== VARS, Valine--tRNA ligase, Homo sapiens ==

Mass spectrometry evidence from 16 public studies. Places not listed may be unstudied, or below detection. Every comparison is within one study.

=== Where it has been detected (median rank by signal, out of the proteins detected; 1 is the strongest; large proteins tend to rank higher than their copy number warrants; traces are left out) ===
- CHME3 cells  #90 of 3800 (1 study)
- T2 cells  #170 of 4700 (1 study)
- LM2 cells  #240 of 7400 (1 study)
- NALM-6 cells  #380 of 8100 (1 study)
- brain microvascular endothelial cells  #320 of 4400 (2 studies, 230 to 400)
- giant cell tumor of bone cells  #460 of 7000 (1 study)
- bone marrow mesenchymal stem cells  #820 of 7100 (1 study)
- craniopharyngioma  #710 of 5300 (1 study)
- mature monocyte-derived dendritic cells  #600 of 3800 (1 study)
- osteosarcoma cells  #910 of 7100 (1 study)
- ReN-derived astrocytes  #540 of 2300 (1 study)
- mature monocyte-derived dendritic cells (Homo sapiens with human herpesvirus 1)  #700 of 3800 (1 study)
- mature monocyte-derived dendritic cells (Homo sapiens with human herpesvirus 2)  #740 of 3800 (1 study)
- monocyte-derived mature dendritic cells (Homo sapiens with Human alphaherpesvirus 1)  #760 of 3900 (1 study)
- osteoblasts  #1000 of 7100 (1 study)
- monocyte-derived mature dendritic cells (Homo sapiens with Human alphaherpesvirus 2)  #800 of 3900 (1 study)
- monocyte-derived mature dendritic cells  #810 of 3900 (1 study)

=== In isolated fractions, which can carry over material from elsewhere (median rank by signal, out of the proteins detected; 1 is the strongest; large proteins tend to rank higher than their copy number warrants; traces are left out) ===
- Huh7 cells, cytoplasm  #190 of 5700 (1 study)
- brain microvascular endothelial cells, extracellular vesicles  #290 of 2900 (1 study)
- kidney organoids, cellular fraction  #440 of 4100 (1 study)
- kidney organoids, extracellular matrix  #490 of 3500 (1 study)

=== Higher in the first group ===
- day 59 duct-like organoids vs day 13 pancreatic progenitors [pancreatic cells differentiated in vitro from human embryonic stem cell line HUES8]: 1.5-fold (n=3)

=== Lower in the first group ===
- day 7 of differentiation vs day 0 iPSCs [human Ff-I01 iPSCs differentiated into hepatocyte-like cells in 2D culture]: 1.9-fold (n=3)
- day 9 of differentiation vs day 0 iPSCs [human Ff-I01 iPSCs differentiated into hepatocyte-like cells in 2D culture]: 2.1-fold (n=3)
- day 11 of differentiation vs day 0 iPSCs [human Ff-I01 iPSCs differentiated into hepatocyte-like cells in 2D culture]: 2.5-fold (n=3)
- day 13 of differentiation vs day 0 iPSCs [human Ff-I01 iPSCs differentiated into hepatocyte-like cells in 2D culture]: 2.9-fold (n=3); this study has 2 more such comparisons

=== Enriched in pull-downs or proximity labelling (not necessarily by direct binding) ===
- FLAG-GABARAPL1 Y49A/L50A mutant pull-down vs control [anti-FLAG pull-downs from human HEK293T cells]: 45-fold (n=2)

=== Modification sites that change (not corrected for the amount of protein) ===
- S446 phosphorylation (A0A140T936): DYRK1A(WT)-SFB overexpression vs parental [human RPE-1 retinal pigment epithelial cells]: 1.6-fold higher (n=4)
- S446 phosphorylation (A0A140T936): kinase-dead DYRK1A(K188R)-SFB vs wild-type DYRK1A-SFB overexpression [human RPE-1 retinal pigment epithelial cells]: 1.5-fold lower (n=4)